Title: Ultraviolet-B receptor UVR8 (UVR8), Arabidopsis thaliana

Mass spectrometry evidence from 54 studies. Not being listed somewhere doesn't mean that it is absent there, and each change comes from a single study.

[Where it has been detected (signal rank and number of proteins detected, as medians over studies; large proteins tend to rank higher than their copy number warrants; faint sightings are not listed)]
- leaf epidermis (Arabidopsis thaliana with Fusarium graminearum)  #410 of 3600 (1 study)
- leaf epidermis  #420 of 3700 (1 study)
- dry seed  #690 of 2800 (1 study)
- seed  #580 of 1400 (3 studies, 480 to 780)
- rosette  #1100 of 3800 (3 studies, 900 to 1500)
- leaf  #970 of 2700 (12 studies, middle half 840 to 1500)
- seedling  #1300 of 4300 (17 studies, middle half 930 to 1500)
- leaf trichomes  #660 of 940 (1 study)
- shoot  #1500 of 4100 (6 studies, 290 to 2400)
- whole plant  #1800 of 4600 (5 studies, 1100 to 2900)
- root  #2100 of 5700 (6 studies, 1100 to 4200)
- cell suspension culture  #2000 of 4800 (1 study)
- seedling (Arabidopsis thaliana with Actinacidiphila cocklensis)  #1600 of 2400 (1 study)
- mature pollen  #2600 of 3700 (1 study)

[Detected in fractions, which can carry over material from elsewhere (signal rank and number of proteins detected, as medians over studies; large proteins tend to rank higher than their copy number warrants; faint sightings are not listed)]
- hypocotyl, cytosol  #430 of 2900 (1 study)
- leaf apoplast, apoplastic fluid (Arabidopsis thaliana with Albugo laibachii)  #410 of 2000 (1 study)
- leaf apoplast, apoplastic fluid  #390 of 1800 (1 study)
- leaf apoplast, apoplastic fluid (Arabidopsis thaliana with Albugo candida)  #510 of 2000 (1 study)
- seed, monosomes  #1000 of 6300 (1 study)
- seed, polysomes  #1500 of 5300 (1 study)

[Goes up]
- imbibed (48 h) vs after-ripened seeds, monosomal fraction [seeds of Arabidopsis thaliana accession Cvi-0]: 3.4-fold (n=3)
- Cvi-0 vs Col-0, imbibed seeds, monosomal fraction [seeds of Arabidopsis thaliana accession Cvi-0 vs seeds of Arabidopsis thaliana accession Col-0]: 5-fold (n=3)

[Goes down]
- 48 h vs 26 h after imbibition [seeds of Arabidopsis thaliana Col-0]: 1.9-fold (n=3)
- 96 h white light vs 0 h (etiolated) [whole seedlings of Arabidopsis thaliana Col-0 grown 3 days in the dark]: 1.6-fold (n=3)